TG 55:0

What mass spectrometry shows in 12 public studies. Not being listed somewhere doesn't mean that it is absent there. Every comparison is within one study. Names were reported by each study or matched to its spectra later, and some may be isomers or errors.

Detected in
blood plasma (Homo sapiens): 2 studies
blood serum (Homo sapiens): 2 studies
liver (Homo sapiens): 1 study
prostate (Homo sapiens): 1 study
Hep3B cells (Homo sapiens): 1 study
sciatic nerve (Mus musculus): 1 study
kidney (Mus musculus): 1 study
liver (Mus musculus): 1 study
blood plasma (Rattus norvegicus): 1 study
distal colon (Rattus norvegicus): 1 study

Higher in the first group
blood plasma of mice; db/db diabetic vs db/m control: 2.9× (n=5)

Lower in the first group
human Hep3B cells expressing wild-type PNPLA3; oleic acid (24 h) vs basal medium, in wild-type PNPLA3 cells: 2.4× (n=12)